== von Willebrand factor A domain-containing protein 7 (VWA7) in Homo sapiens [Q9Y334] ==

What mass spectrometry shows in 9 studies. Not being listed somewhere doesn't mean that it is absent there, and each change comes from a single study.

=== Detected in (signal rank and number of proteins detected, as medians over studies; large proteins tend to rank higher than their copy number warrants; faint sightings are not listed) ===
- prefrontal cortex [#3500 of 8500 (1 study)]
- pancreatic neuroendocrine neoplasm [#4300 of 7000 (1 study)]

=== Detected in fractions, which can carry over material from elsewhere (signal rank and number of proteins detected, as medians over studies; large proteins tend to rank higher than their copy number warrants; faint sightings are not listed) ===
- bronchial epithelial cells, mucus [#850 of 4000 (1 study)]
- nasal epithelial cells, mucus [#1200 of 4000 (1 study)]

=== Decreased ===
- reconditioning with whole blood vs decellularized — tissue-engineered human veins — 3x (n=15)

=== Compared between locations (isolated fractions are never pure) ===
- FOXJ1-positive vs FOXJ1-negative epithelium — laser-microdissected epithelial cells from human fallopian tube lesions and high-grade serous carcinoma — 1.6x higher (n=25)

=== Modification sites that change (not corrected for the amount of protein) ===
- S461 phosphorylation (Q9Y334): hypoxia and glucose deprivation vs normoxia and glucose-replete — human 5637 bladder cancer cells — 5.5x lower (n=3)
- S461 phosphorylation (Q9Y334): activation for 15 min vs unstimulated — human Jurkat T cells — 5x higher (n=3)
- S461 phosphorylation (Q9Y334): activation for 6 h vs unstimulated — human Jurkat T cells — 2.5x higher (n=3)
- S461 phosphorylation (Q9Y334): activation for 18 h vs unstimulated — human Jurkat T cells — 4.7x higher (n=3)
- S461 phosphorylation (Q9Y334): SCF (8 min) vs untreated — human skin-derived mast cells cultured from skin — 33x higher (n=3)
- S461 phosphorylation (Q9Y334): SCF (30 min) vs untreated — human skin-derived mast cells cultured from skin — 40x higher (n=3)
- S461 phosphorylation (Q9Y334): SCF (8 min) vs untreated — human skin-derived mast cells cultured from foreskin tissue — 33x higher (n=3)
- S461 phosphorylation (Q9Y334): SCF (30 min) vs untreated — human skin-derived mast cells cultured from foreskin tissue — 40x higher (n=3)
- S461 phosphorylation (Q9Y334): LB-100 (4 µM, 12 h) vs untreated — human SW-480 colorectal adenocarcinoma cells — 2.9x higher (n=4)
- S461 phosphorylation (Q9Y334): hypoxia and glucose deprivation vs normoxia and glucose-replete — human T24 bladder cancer cells — 3.5x lower (n=3)